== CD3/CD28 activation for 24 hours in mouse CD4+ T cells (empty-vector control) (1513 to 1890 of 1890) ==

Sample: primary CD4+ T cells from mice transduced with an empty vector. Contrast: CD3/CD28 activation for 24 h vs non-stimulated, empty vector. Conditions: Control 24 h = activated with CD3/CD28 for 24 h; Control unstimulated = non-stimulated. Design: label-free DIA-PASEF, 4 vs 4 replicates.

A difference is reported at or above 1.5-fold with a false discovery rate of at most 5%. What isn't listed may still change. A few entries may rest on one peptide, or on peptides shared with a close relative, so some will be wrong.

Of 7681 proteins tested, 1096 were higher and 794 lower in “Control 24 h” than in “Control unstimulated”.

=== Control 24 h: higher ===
Gene name,Protein name,Fold change,Consistent replicates,q
Gcsh,"Glycine cleavage system H protein, mitochondrial",1.6×,4/4,0.0002
Sqstm1,Sequestosome-1,1.6×,4/4,2e-07
Hsph1,Heat shock protein 105 kDa,1.6×,4/4,5e-07
Napsa,Napsin-A,1.6×,4/4,0.0001
Letmd1,LETM1 domain-containing protein 1,1.6×,4/4,9e-06
Ddx51,ATP-dependent RNA helicase DDX51,1.6×,4/4,5e-07
Snapc5,snRNA-activating protein complex subunit 5,1.6×,4/4,0.006
Uqcc2,Ubiquinol-cytochrome c reductase complex assembly factor 2,1.6×,4/4,5e-07
Ptcd1,"Pentatricopeptide repeat-containing protein 1, mitochondrial",1.6×,4/4,0.002
Gan,Gigaxonin,1.6×,4/4,2e-05
Utp20,UTP20 small subunit processome component,1.6×,4/4,9e-08
Ngdn,Neuroguidin,1.6×,4/4,1e-06
Iigp1,Interferon-inducible GTPase 1,1.6×,4/4,1e-06
Tbl3,Transducin beta-like protein 3,1.6×,4/4,1e-07
Mcu,"Calcium uniporter protein, mitochondrial",1.6×,4/4,1e-07
Ndufaf2,NADH dehydrogenase [ubiquinone] 1 alpha subcomplex assembly factor 2,1.6×,4/4,4e-07
Dnaja1,DnaJ homolog subfamily A member 1,1.6×,4/4,9e-07
Rrp9,U3 small nucleolar RNA-interacting protein 2,1.6×,4/4,7e-07
Wdr75,WD repeat-containing protein 75,1.6×,4/4,1e-07
Mtx1,Metaxin-1,1.6×,4/4,4e-06
Slc35a3,UDP-N-acetylglucosamine transporter,1.6×,4/4,0.003
Yars2,"Tyrosine--tRNA ligase, mitochondrial",1.6×,4/4,3e-07
Gpr180,Integral membrane protein GPR180,1.6×,4/4,0.01
Supv3l1,"ATP-dependent RNA helicase SUPV3L1, mitochondrial",1.6×,4/4,9e-08
Kpna2,Importin subunit alpha-1,1.6×,4/4,3e-07
Ggta1,"N-acetyllactosaminide alpha-1,3-galactosyltransferase",1.6×,4/4,0.0001
Tomm70,Mitochondrial import receptor subunit TOM70,1.6×,4/4,2e-06
Akr1c18,Aldo-keto reductase family 1 member C18,1.6×,4/4,4e-05
Pigt,GPI-anchor transamidase component PIGT,1.6×,4/4,2e-07
Mcfd2,Multiple coagulation factor deficiency protein 2 homolog,1.6×,4/4,0.01
Mrpl43,Mitochondrial ribosomal protein L43,1.6×,4/4,2e-07
Stat5a,Signal transducer and activator of transcription 5A,1.6×,4/4,2e-07
Tapbpl,Tapasin-related protein,1.6×,4/4,2e-07
Uqcrc2,"Cytochrome b-c1 complex subunit 2, mitochondrial",1.6×,4/4,2e-07
Slc35a1,CMP-sialic acid transporter,1.6×,4/4,4e-06
Spdl1,Protein Spindly,1.6×,4/4,3e-06
Med30,Mediator of RNA polymerase II transcription subunit 30,1.6×,4/4,5e-06
Emc4,ER membrane protein complex subunit 4,1.6×,4/4,2e-06
Alg8,"Dolichyl pyrophosphate Glc1Man9GlcNAc2 alpha-1,3-glucosyltransferase",1.6×,4/4,6e-06
Ybx3,Y-box-binding protein 3,1.6×,4/4,1e-05
Kctd10,BTB/POZ domain-containing adapter for CUL3-mediated RhoA degradation protein 3,1.6×,4/4,7e-05
Parl,"Presenilin-associated rhomboid-like protein, mitochondrial",1.6×,4/4,6e-06
Spryd4,SPRY domain-containing protein 4,1.6×,4/4,2e-06
Nup43,Nucleoporin Nup43,1.6×,4/4,1e-06
Slc39a10,Zinc transporter ZIP10,1.6×,4/4,0.001
Pycr2,Pyrroline-5-carboxylate reductase 2,1.6×,4/4,1e-06
Rhbdf2,Inactive rhomboid protein 2,1.6×,4/4,0.009
Cyb561d2,Transmembrane reductase CYB561D2,1.6×,4/4,2e-06
Alg10b,"Dol-P-Glc:Glc(2)Man(9)GlcNAc(2)-PP-Dol alpha-1,2-glucosyltransferase",1.6×,4/4,7e-05
Dbt,"Lipoamide acyltransferase component of branched-chain alpha-keto acid dehydrogenase complex, mitochondrial",1.6×,4/4,1e-06
Ei24,Etoposide-induced protein 2.4,1.6×,4/4,9e-05
Pofut2,GDP-fucose protein O-fucosyltransferase 2,1.6×,4/4,0.0006
Espl1,Separin,1.6×,4/4,4e-05
Oxa1l,Mitochondrial inner membrane protein OXA1L,1.6×,4/4,6e-05
Ermp1,Endoplasmic reticulum metallopeptidase 1,1.6×,4/4,1e-07
Zhx2,Zinc fingers and homeoboxes protein 2,1.6×,4/4,3e-05
Tmem209,Transmembrane protein 209,1.6×,4/4,3e-06
Golm1,Golgi membrane protein 1,1.6×,4/4,2e-05
Trmt10c,tRNA methyltransferase 10 homolog C,1.6×,4/4,3e-07
Tysnd1,Peroxisomal leader peptide-processing protease,1.6×,4/4,0.02
Itfg1,T-cell immunomodulatory protein,1.6×,4/4,0.0003
Mcl1,Induced myeloid leukemia cell differentiation protein Mcl-1 homolog,1.6×,4/4,3e-07
Nol11,Nucleolar protein 11,1.6×,4/4,1e-07
Ncdn,Neurochondrin,1.6×,4/4,3e-05
Hgfac,Hepatocyte growth factor activator serine protease,1.6×,4/4,1e-05
Pdcd11,Protein RRP5 homolog,1.6×,4/4,1e-07
Aatf,Protein AATF,1.6×,4/4,1e-07
Ireb2,Iron-responsive element-binding protein 2,1.6×,4/4,0.0003
Tmem59,Transmembrane protein 59,1.6×,4/4,0.0003
Gtpbp6,Putative GTP-binding protein 6,1.6×,4/4,0.003
Pdhx,"Pyruvate dehydrogenase protein X component, mitochondrial",1.6×,4/4,8e-07
Rnf185,E3 ubiquitin-protein ligase RNF185,1.6×,4/4,0.004
Ifitm3,Interferon-induced transmembrane protein 3,1.6×,4/4,0.0004
Sptlc1,Serine palmitoyltransferase 1,1.6×,4/4,2e-07
Prkcsh,Glucosidase 2 subunit beta,1.6×,4/4,2e-07
Qpctl,Glutaminyl-peptide cyclotransferase-like protein,1.6×,4/4,7e-06
Txn2,"Thioredoxin, mitochondrial",1.6×,4/4,0.0008
Znf431,Zinc finger protein 431,1.6×,2/2,0.04
Proser1,Proline and serine-rich protein 1,1.6×,4/4,6e-05
Mrps22,Small ribosomal subunit protein mS22,1.6×,4/4,4e-07
Alkbh1,Nucleic acid dioxygenase ALKBH1,1.6×,4/4,0.01
Mrps2,Small ribosomal subunit protein uS2m,1.6×,4/4,4e-06
Pigw,Glucosaminyl-phosphatidylinositol-acyltransferase PIGW,1.6×,4/4,0.003
Degs1,Sphingolipid delta(4)-desaturase DES1,1.6×,4/4,4e-05
Prelid1,"PRELI domain-containing protein 1, mitochondrial",1.6×,4/4,0.004
Tmed2,Transmembrane emp24 domain-containing protein 2,1.6×,4/4,7e-05
Vmp1,Vacuole membrane protein 1,1.6×,4/4,5e-06
Taf1c,TATA box-binding protein-associated factor RNA polymerase I subunit C,1.6×,4/4,1e-05
Dus2,tRNA-dihydrouridine(20) synthase [NAD(P)+]-like,1.6×,4/4,0.008
Ndufb10,NADH dehydrogenase [ubiquinone] 1 beta subcomplex subunit 10,1.6×,4/4,2e-07
Tut1,Speckle targeted PIP5K1A-regulated poly(A) polymerase,1.6×,4/4,2e-06
Endod1,Endonuclease domain-containing 1 protein,1.6×,4/4,2e-06
Jtb,Protein JTB,1.6×,4/4,0.0001
Mdn1,Midasin,1.6×,4/4,1e-07
Bhmt,Betaine--homocysteine S-methyltransferase 1,1.6×,4/4,0.03
Klf16,Krueppel-like factor 16,1.6×,4/4,0.009
Pop1,"Processing of 1, ribonuclease P/MRP family, (S. cerevisiae)",1.6×,4/4,2e-07
Slc25a3,Solute carrier family 25 member 3,1.6×,4/4,1e-05
Utp18,U3 small nucleolar RNA-associated protein 18 homolog,1.6×,4/4,4e-07
Gpaa1,GPI-anchor transamidase component GPAA1,1.6×,4/4,6e-07
Tmem97,Sigma intracellular receptor 2,1.6×,4/4,3e-05
Lman1,Protein ERGIC-53,1.6×,4/4,6e-06
Lnpk,Endoplasmic reticulum junction formation protein lunapark,1.6×,4/4,8e-07
Gnaq,Guanine nucleotide-binding protein G(q) subunit alpha,1.6×,4/4,0.0003
Tbc1d4,TBC1 domain family member 4,1.6×,4/4,0.0002
Higd1a,"HIG1 domain family member 1A, mitochondrial",1.6×,4/4,0.0003
Micos10,MICOS complex subunit Mic10,1.6×,4/4,0.008
Abcf2,ATP-binding cassette sub-family F member 2,1.6×,4/4,1e-07
Sec63,Translocation protein SEC63 homolog,1.6×,4/4,2e-07
Zdhhc21,Palmitoyltransferase ZDHHC21,1.6×,4/4,0.0001
Ssr1,Translocon-associated protein subunit alpha,1.6×,4/4,3e-07
Nufip1,FMR1-interacting protein NUFIP1,1.6×,4/4,1e-05
Sel1l,Protein sel-1 homolog 1,1.6×,4/4,1e-06
Slc25a46,Mitochondrial outer membrane protein SLC25A46,1.6×,4/4,0.0002
Mrps24,Small ribosomal subunit protein uS3m,1.6×,4/4,8e-06
Pank3,Pantothenate kinase 3,1.6×,4/4,0.002
Tmx3,Protein disulfide-isomerase TMX3,1.6×,4/4,2e-07
Tdrkh,Tudor and KH domain-containing protein,1.6×,4/4,0.002
Fam53c,Protein FAM53C,1.6×,4/4,0.007
Tmed4,Transmembrane emp24 domain-containing protein 4,1.6×,4/4,2e-05
Hemk1,MTRF1L release factor glutamine methyltransferase,1.6×,4/4,0.0002
Dnaja4,DnaJ homolog subfamily A member 4,1.6×,4/4,0.002
Dmac2,Distal membrane-arm assembly complex protein 2,1.6×,4/4,7e-05
Gfi1,Zinc finger protein Gfi-1,1.6×,4/4,1e-05
Atad1,Outer mitochondrial transmembrane helix translocase,1.6×,4/4,2e-07
Rpl32,Large ribosomal subunit protein eL32,1.6×,4/4,3e-06
Atp5mg,"ATP synthase F(0) complex subunit g, mitochondrial",1.6×,4/4,2e-06
Ndufaf6,"NADH dehydrogenase (ubiquinone) complex I, assembly factor 6",1.6×,4/4,0.0006
Ptrh2,"Peptidyl-tRNA hydrolase 2, mitochondrial",1.6×,4/4,5e-07
Ddx18,ATP-dependent RNA helicase DDX18,1.6×,4/4,2e-06
Arf4,ADP-ribosylation factor 4,1.6×,4/4,5e-06
Mrpl21,Large ribosomal subunit protein bL21m,1.6×,4/4,8e-07
Pusl1,tRNA pseudouridine synthase-like 1,1.6×,4/4,4e-06
Fam210b,"Protein FAM210B, mitochondrial",1.6×,4/4,0.0002
Tbx21,T-box transcription factor TBX21,1.6×,4/4,9e-07
Thnsl1,Threonine synthase-like 1,1.6×,4/4,0.04
Synj2bp,Synaptojanin-2-binding protein,1.6×,4/4,3e-05
Atp2a2,Sarcoplasmic/endoplasmic reticulum calcium ATPase 2,1.6×,4/4,4e-07
Ndst1,Bifunctional heparan sulfate N-deacetylase/N-sulfotransferase 1,1.6×,4/4,0.001
Mrpl30,Large ribosomal subunit protein uL30m,1.6×,4/4,0.0004
Atp5pb,"ATP synthase peripheral stalk subunit b, mitochondrial",1.6×,4/4,2e-07
Minpp1,Multiple inositol polyphosphate phosphatase 1,1.6×,4/4,0.0009
Ralgapa2,Ral GTPase-activating protein subunit alpha-2,1.6×,4/4,0.008
Yif1b,Protein YIF1B,1.6×,4/4,1e-05
Slamf1,Signaling lymphocytic activation molecule,1.6×,4/4,4e-06
C1qbp,"Complement component 1 Q subcomponent-binding protein, mitochondrial",1.6×,4/4,6e-07
Crls1,Cardiolipin synthase (CMP-forming),1.6×,4/4,0.001
Ppif,"Peptidyl-prolyl cis-trans isomerase F, mitochondrial",1.6×,4/4,4e-07
Mrpl4,Large ribosomal subunit protein uL4m,1.6×,4/4,9e-06
Lclat1,Lysocardiolipin acyltransferase 1,1.5×,4/4,7e-06
Gga2,ADP-ribosylation factor-binding protein GGA2,1.5×,4/4,0.03
Ergic3,Endoplasmic reticulum-Golgi intermediate compartment protein 3,1.5×,4/4,8e-06
Pisd,"Phosphatidylserine decarboxylase proenzyme, mitochondrial",1.5×,4/4,2e-06
Calr,Calreticulin,1.5×,4/4,3e-05
Rcn2,Reticulocalbin-2,1.5×,4/4,6e-06
Mrps26,Small ribosomal subunit protein mS26,1.5×,4/4,6e-07
Emc8,ER membrane protein complex subunit 8,1.5×,4/4,8e-07
P4hb,Protein disulfide-isomerase,1.5×,4/4,8e-07
Polk,DNA polymerase kappa,1.5×,4/4,0.0006
Fcf1,rRNA-processing protein FCF1 homolog,1.5×,4/4,0.0001
Grwd1,Glutamate-rich WD repeat-containing protein 1,1.5×,4/4,6e-05
Uchl1,Ubiquitin carboxyl-terminal hydrolase isozyme L1,1.5×,4/4,0.002
Cept1,Choline/ethanolaminephosphotransferase 1,1.5×,4/4,1e-05
Pabpc4,Polyadenylate-binding protein,1.5×,4/4,1e-07
Lyar,Cell growth-regulating nucleolar protein,1.5×,4/4,8e-07
Rnf10,E3 ubiquitin-protein ligase RNF10,1.5×,4/4,0.001
Mrps28,Small ribosomal subunit protein bS1m,1.5×,4/4,2e-06
Cinp,Cyclin-dependent kinase 2-interacting protein,1.5×,4/4,0.0005
Tigar,"Fructose-2,6-bisphosphatase TIGAR",1.5×,4/4,5e-06
Top1,DNA topoisomerase 1,1.5×,4/4,2e-07
Cyp20a1,Cytochrome P450 20A1,1.5×,4/4,7e-07
Golm2,Protein GOLM2,1.5×,4/4,0.007
Gosr1,Golgi SNAP receptor complex member 1,1.5×,4/4,4e-05
Btf3,Transcription factor BTF3,1.5×,4/4,2e-05
Mrps6,Small ribosomal subunit protein bS6m,1.5×,4/4,2e-05
Sumf1,Formylglycine-generating enzyme,1.5×,4/4,0.0003
Kdelr2,ER lumen protein-retaining receptor 2,1.5×,4/4,0.02
Qtrt2,Queuine tRNA-ribosyltransferase accessory subunit 2,1.5×,4/4,4e-07
Mtfmt,"Methionyl-tRNA formyltransferase, mitochondrial",1.5×,4/4,0.04
Nop14,Nucleolar protein 14,1.5×,4/4,6e-07
Fbxo30,F-box only protein 30,1.5×,4/4,0.02
Ext2,Exostosin-2,1.5×,4/4,0.0002
Pex14,Peroxisomal membrane protein PEX14,1.5×,4/4,4e-06
Slc35e1,Solute carrier family 35 member E1,1.5×,4/4,1e-05
Rpn1,Dolichyl-diphosphooligosaccharide--protein glycosyltransferase subunit 1,1.5×,4/4,2e-07
Tfdp1,Transcription factor Dp-1,1.5×,4/4,7e-06
Coq5,"2-methoxy-6-polyprenyl-1,4-benzoquinol methylase, mitochondrial",1.5×,4/4,3e-05
Yif1a,Protein YIF1A,1.5×,4/4,5e-06
Bet1l,BET1-like protein,1.5×,4/4,2e-05
Stoml2,"Stomatin-like protein 2, mitochondrial",1.5×,4/4,4e-07
Use1,Vesicle transport protein USE1,1.5×,4/4,1e-06
Pigo,"GPI ethanolamine phosphate transferase 3, catalytic subunit",1.5×,4/4,0.001
Tmed3,Transmembrane emp24 domain-containing protein 3,1.5×,4/4,2e-06
Ccdc90b,"Coiled-coil domain-containing protein 90B, mitochondrial",1.5×,4/4,0.005
Ccdc59,Thyroid transcription factor 1-associated protein 26,1.5×,4/4,0.0003
Zfp106,Zinc finger protein 106,1.5×,4/4,2e-05
Smyd2,N-lysine methyltransferase SMYD2,1.5×,4/4,8e-05
Tasor2,Protein TASOR 2,1.5×,4/4,0.001
Ndufc2,NADH dehydrogenase [ubiquinone] 1 subunit C2,1.5×,4/4,3e-05
Eif4a2,Eukaryotic initiation factor 4A-II,1.5×,4/4,0.0004
Tmed10,Transmembrane emp24 domain-containing protein 10,1.5×,4/4,6e-07
Wars2,"Tryptophan--tRNA ligase, mitochondrial",1.5×,4/4,2e-05
Ptar1,Protein prenyltransferase alpha subunit repeat containing 1,1.5×,4/4,1e-05
Dad1,Dolichyl-diphosphooligosaccharide--protein glycosyltransferase subunit DAD1,1.5×,4/4,5e-06
Jund,Transcription factor JunD,1.5×,4/4,4e-07
Clpp,"ATP-dependent Clp protease proteolytic subunit, mitochondrial",1.5×,4/4,2e-05
Mrps17,Small ribosomal subunit protein uS17m,1.5×,4/4,7e-06
Prxl2a,Peroxiredoxin-like 2A,1.5×,4/4,5e-06
Ipo4,Importin-4,1.5×,4/4,3e-05
Atp5mf,"ATP synthase F(0) complex subunit f, mitochondrial",1.5×,4/4,4e-05
E2f4,Transcription factor E2F4,1.5×,4/4,1e-06
Lpgat1,Acyl-CoA:lysophosphatidylglycerol acyltransferase 1,1.5×,4/4,0.0008
Ankrd52,Serine/threonine-protein phosphatase 6 regulatory ankyrin repeat subunit C,1.5×,4/4,4e-06
Cth,Cystathionine gamma-lyase,1.5×,4/4,0.0007
Dync2i2,Cytoplasmic dynein 2 intermediate chain 2,1.5×,4/4,0.02
Abcb7,"Iron-sulfur clusters transporter ABCB7, mitochondrial",1.5×,4/4,2e-06
Tm9sf2,Transmembrane 9 superfamily member 2,1.5×,4/4,4e-06
Ubap2,Ubiquitin-associated protein 2,1.5×,4/4,7e-06
Calu,Calumenin,1.5×,4/4,8e-06
Tspyl1,Testis-specific Y-encoded-like protein 1,1.5×,4/4,0.0003
Tmem131,Transmembrane protein 131,1.5×,4/4,1e-05
Mrps25,Small ribosomal subunit protein mS25,1.5×,4/4,4e-05
Poldip2,Polymerase delta-interacting protein 2,1.5×,4/4,2e-06
Ndufb4,NADH dehydrogenase [ubiquinone] 1 beta subcomplex subunit 4,1.5×,4/4,2e-07
Endog,"Endonuclease G, mitochondrial",1.5×,4/4,0.0002
Sec61a1,Protein transport protein Sec61 subunit alpha isoform 1,1.5×,4/4,1e-05
Ak6,Adenylate kinase isoenzyme 6,1.5×,4/4,0.0005
Pip5k1a,Phosphatidylinositol 4-phosphate 5-kinase type-1 alpha,1.5×,4/4,5e-06
Sema4b,Semaphorin-4B,1.5×,4/4,0.0002
Fam20b,Glycosaminoglycan xylosylkinase,1.5×,4/4,3e-06
Ric1,Guanine nucleotide exchange factor subunit RIC1,1.5×,4/4,0.005
Sec11a,Signal peptidase complex catalytic subunit SEC11A,1.5×,4/4,2e-07
Pigs,GPI-anchor transamidase component PIGS,1.5×,4/4,2e-06
Tm9sf3,Transmembrane 9 superfamily member 3,1.5×,4/4,6e-06
Rpusd4,"Pseudouridylate synthase RPUSD4, mitochondrial",1.5×,4/4,5e-06
Nr1h2,Oxysterols receptor LXR-beta,1.5×,4/4,0.05
Cry1,Cryptochrome-1,1.5×,4/4,0.0002
Uqcr10,Cytochrome b-c1 complex subunit 9,1.5×,4/4,7e-06
Tor1a,Torsin-1A,1.5×,4/4,1e-06
Poglut1,Protein O-glucosyltransferase 1,1.5×,4/4,1e-06
Serpinh1,Serpin H1,1.5×,4/4,0.005
Kgd4,Alpha-ketoglutarate dehydrogenase component 4,1.5×,4/4,0.0001
Pabpc1,Polyadenylate-binding protein 1,1.5×,4/4,2e-07
Med27,Mediator of RNA polymerase II transcription subunit 27,1.5×,4/4,0.001
Dpy19l3,Protein C-mannosyl-transferase DPY19L3,1.5×,4/4,0.0005
Stt3a,Dolichyl-diphosphooligosaccharide--protein glycosyltransferase subunit STT3A,1.5×,4/4,2e-06
Uqcr11,Cytochrome b-c1 complex subunit 10,1.5×,4/4,0.001
Ifrd2,Interferon-related developmental regulator 2,1.5×,4/4,0.002
Oat,"Ornithine aminotransferase, mitochondrial",1.5×,4/4,2e-07
Mboat7,Membrane-bound acylglycerophosphatidylinositol O-acyltransferase MBOAT7,1.5×,4/4,3e-05
Pnpt1,"Polyribonucleotide nucleotidyltransferase 1, mitochondrial",1.5×,4/4,2e-06
Atp9b,Phospholipid-transporting ATPase,1.5×,4/4,3e-06
Aarsd1,Alanyl-tRNA editing protein Aarsd1,1.5×,4/4,4e-07
Tmem109,Voltage-gated monoatomic cation channel TMEM109,1.5×,4/4,4e-06
Utp14a,U3 small nucleolar RNA-associated protein 14 homolog A,1.5×,4/4,4e-07
Ebna1bp2,Probable rRNA-processing protein EBP2,1.5×,4/4,1e-06
Mrpl50,Large ribosomal subunit protein mL50,1.5×,4/4,5e-05
Fbxo28,F-box only protein 28,1.5×,4/4,1e-05
Sppl2b,Signal peptide peptidase-like 2B,1.5×,4/4,0.01
Slc25a16,Solute carrier family 25 member 16,1.5×,4/4,0.001
Rce1,CAAX prenyl protease 2,1.5×,4/4,0.0005
Urb1,Nucleolar pre-ribosomal-associated protein 1,1.5×,4/4,2e-07
Fbxo33,F-box only protein 33,1.5×,4/4,0.003
Uqcc5,Ubiquinol-cytochrome c reductase complex assembly factor 5,1.5×,4/4,0.0001
Cox15,Heme A synthase COX15,1.5×,4/4,1e-05
Ndufb6,NADH dehydrogenase [ubiquinone] 1 beta subcomplex subunit 6,1.5×,4/4,5e-05
Abcb1b,ATP-dependent translocase ABCB1,1.5×,4/4,2e-07
Noct,Nocturnin,1.5×,4/4,0.008
Aup1,Lipid droplet-regulating VLDL assembly factor AUP1,1.5×,4/4,4e-05
Fam3a,Protein FAM3A,1.5×,4/4,0.002
Larp1b,"La ribonucleoprotein domain family, member 1B",1.5×,4/4,0.002
Mrpl40,Large ribosomal subunit protein mL40,1.5×,4/4,0.0005
Bag2,BAG family molecular chaperone regulator 2,1.5×,4/4,0.0002
Nedd4,E3 ubiquitin-protein ligase NEDD4,1.5×,4/4,9e-06
Selenot,Thioredoxin reductase-like selenoprotein T,1.5×,4/4,1e-05
Sdf2l1,Stromal cell-derived factor 2-like protein 1,1.5×,4/4,6e-07
Mpv17,Mitochondrial inner membrane protein Mpv17,1.5×,4/4,0.002
D17h6s53e,Uncharacterized protein C6orf47 homolog,1.5×,4/4,0.0007
Erlin2,Erlin-2,1.5×,4/4,7e-07
Ndufa9,"NADH dehydrogenase [ubiquinone] 1 alpha subcomplex subunit 9, mitochondrial",1.5×,4/4,1e-06
Utp15,U3 small nucleolar RNA-associated protein 15 homolog,1.5×,4/4,2e-07
Mrpl1,Large ribosomal subunit protein uL1m,1.5×,4/4,1e-06
Arl1,ADP-ribosylation factor-like protein 1,1.5×,4/4,9e-05
Mtnd5,NADH-ubiquinone oxidoreductase chain 5,1.5×,4/4,0.0002
Nol8,Nucleolar protein 8,1.5×,4/4,3e-07
Rrp36,rRNA biogenesis protein RRP36,1.5×,4/4,4e-06
Cdk7,Cyclin-dependent kinase 7,1.5×,4/4,5e-05
Slc39a6,Zinc transporter ZIP6,1.5×,4/4,0.0003
Gna11,Guanine nucleotide-binding protein subunit alpha-11,1.5×,4/4,0.002
Aaas,Aladin,1.5×,4/4,6e-06
Dcaf4,DDB1 and CUL4 associated factor 4,1.5×,4/4,0.0004
Ddhd1,DDHD domain containing 1,1.5×,4/4,0.04
Aff4,AF4/FMR2 family member 4,1.5×,4/4,0.003
Taf1d,TATA box-binding protein-associated factor RNA polymerase I subunit D,1.5×,4/4,0.01
Tmem201,Transmembrane protein 201,1.5×,4/4,0.0003
Slx9,Ribosome biogenesis protein SLX9 homolog,1.5×,4/4,5e-06
Tram1,Translocating chain-associated membrane protein 1,1.5×,4/4,0.0001

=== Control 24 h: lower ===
Gene,Name,Fold change,Consistent replicates,q
Asrgl1,Isoaspartyl peptidase/L-asparaginase,1.5×,4/4,2e-06
Dtymk,Thymidylate kinase,1.5×,4/4,2e-07
Haus7,HAUS augmin-like complex subunit 7,1.5×,4/4,0.0002
Rab19,Ras-related protein Rab-19,1.5×,4/4,6e-05
Zfp825,Zinc finger protein 825,1.5×,4/4,7e-05
Bola1,BolA-like protein 1,1.5×,4/4,2e-07
Atad5,ATPase family AAA domain-containing protein 5,1.5×,4/4,1e-06
Ate1,Arginyl-tRNA--protein transferase 1,1.5×,4/4,0.0002
Tubb4b,Tubulin beta-4B chain,1.5×,4/4,1e-05
Map4k2,Mitogen-activated protein kinase kinase kinase kinase 2,1.5×,4/4,2e-05
Pik3cd,"phosphatidylinositol-4,5-bisphosphate 3-kinase",1.5×,4/4,3e-07
Naa80,N-alpha-acetyltransferase 80,1.5×,4/4,0.001
Tagln2,Transgelin-2,1.5×,4/4,2e-07
Apobr,Apolipoprotein B receptor,1.5×,4/4,7e-05
Scrn2,Secernin-2,1.5×,4/4,3e-05
Mthfsl,5-formyltetrahydrofolate cyclo-ligase,1.5×,4/4,7e-06
Cd3d,T-cell surface glycoprotein CD3 delta chain,1.5×,4/4,4e-06
Dnajc8,DnaJ homolog subfamily C member 8,1.5×,4/4,2e-06
Rfc1,Replication factor C subunit 1,1.5×,4/4,7e-07
Mbnl1,Muscleblind like splicing factor 1,1.5×,4/4,3e-06
Kdm5b,Lysine-specific demethylase 5B,1.5×,4/4,2e-06
Adh5,Alcohol dehydrogenase class-3,1.5×,4/4,0.0002
Galk2,N-acetylgalactosamine kinase,1.5×,4/4,2e-05
Sumo1,Small ubiquitin-related modifier 1,1.5×,4/4,1e-05
Rfc2,Replication factor C subunit 2,1.5×,4/4,2e-07
Crocc,Rootletin,1.5×,4/4,0.0008
Pfn1,Profilin-1,1.5×,4/4,8e-05
Oga,Protein O-GlcNAcase,1.5×,4/4,5e-07
Esco2,N-acetyltransferase ESCO2,1.5×,4/4,5e-06
Rtf1,RNA polymerase-associated protein RTF1 homolog,1.5×,4/4,2e-06
Tfcp2,Alpha-globin transcription factor CP2,1.5×,4/4,0.02
Ttc33,Tetratricopeptide repeat protein 33,1.5×,4/4,0.0001
Ywhah,14-3-3 protein eta,1.5×,4/4,3e-07
4931406C07Rik,RIKEN cDNA 4931406C07 gene,1.5×,4/4,0.002
Dock11,Dedicator of cytokinesis protein 11,1.5×,4/4,7e-07
Smyd4,Protein-lysine N-methyltransferase SMYD4,1.5×,4/4,0.003
Gng12,Guanine nucleotide-binding protein G(I)/G(S)/G(O) subunit gamma-12,1.5×,4/4,4e-05
Dpysl2,Dihydropyrimidinase-related protein 2,1.5×,4/4,4e-07
Pnp,Purine nucleoside phosphorylase,1.5×,4/4,6e-06
Haus6,"HAUS augmin-like complex, subunit 6",1.5×,4/4,1e-06
Capn1,Calpain-1 catalytic subunit,1.5×,4/4,1e-06
Pwwp3a,PWWP domain-containing DNA repair factor 3A,1.5×,4/4,1e-05
Camk4,Calcium/calmodulin-dependent protein kinase IV,1.5×,4/4,2e-06
Pfkl,"ATP-dependent 6-phosphofructokinase, liver type",1.5×,4/4,2e-07
Uba2,SUMO-activating enzyme subunit 2,1.5×,4/4,1e-05
Rnf213,E3 ubiquitin-protein ligase RNF213,1.5×,4/4,1e-06
Dock2,Dedicator of cytokinesis protein 2,1.5×,4/4,2e-07
Dctn3,Dynactin subunit 3,1.5×,4/4,0.0005
Nudt16,U8 snoRNA-decapping enzyme,1.5×,4/4,5e-06
Lhfpl4,LHFPL tetraspan subfamily member 4 protein,1.5×,4/4,0.0003
Zfand1,AN1-type zinc finger protein 1,1.5×,4/4,0.0002
Pik3r5,Phosphoinositide 3-kinase regulatory subunit 5,1.5×,4/4,0.002
Ldha,L-lactate dehydrogenase A chain,1.5×,4/4,0.0002
Rnf34,E3 ubiquitin-protein ligase RNF34,1.5×,2/2,0.04
Pdlim2,PDZ and LIM domain protein 2,1.5×,4/4,6e-07
Haao,"3-hydroxyanthranilate 3,4-dioxygenase",1.5×,3/3,0.01
Pgp,Glycerol-3-phosphate phosphatase,1.5×,4/4,1e-06
Rrm1,Ribonucleoside-diphosphate reductase large subunit,1.5×,4/4,2e-07
Pacsin1,Protein kinase C and casein kinase substrate in neurons protein 1,1.5×,4/4,3e-06
Krit1,Krev interaction trapped protein 1,1.5×,4/4,9e-05
Cep192,Centrosomal protein 192,1.5×,4/4,3e-05
Cmc4,Cx9C motif-containing protein 4,1.5×,3/3,0.04
Sp3,Transcription factor Sp3,1.5×,4/4,0.0002
Atxn7l3,Ataxin-7-like protein 3,1.5×,4/4,0.02
Wdr90,WD repeat-containing protein 90,1.5×,4/4,4e-05
Plekha5,"Pleckstrin homology domain containing, family A member 5",1.5×,4/4,1e-05
Cbx4,E3 SUMO-protein ligase CBX4,1.5×,4/4,6e-06
Xdh,Xanthine dehydrogenase/oxidase,1.5×,4/4,1e-05
Tcf20,Transcription factor 20,1.5×,4/4,1e-05
Rcor3,REST corepressor 3,1.5×,4/4,0.0002
Sae1,SUMO-activating enzyme subunit 1,1.5×,4/4,8e-07
Hddc2,5'-deoxynucleotidase HDDC2,1.5×,4/4,7e-06
Septin6,Septin-6,1.5×,4/4,0.0001
Htatsf1,17S U2 SnRNP complex component HTATSF1,1.5×,4/4,6e-06
Capn2,Calpain-2 catalytic subunit,1.5×,4/4,2e-07
Cpm,Carboxypeptidase M,1.5×,4/4,0.0002
Prkaca,cAMP-dependent protein kinase catalytic subunit alpha,1.5×,4/4,2e-05
Spice1,Spindle and centriole-associated protein 1,1.5×,4/4,0.002
Ccdc88b,Coiled-coil domain-containing protein 88B,1.5×,4/4,2e-07
Cc2d1b,Coiled-coil and C2 domain-containing protein 1B,1.5×,4/4,6e-06
Rftn1,Raftlin,1.5×,4/4,6e-06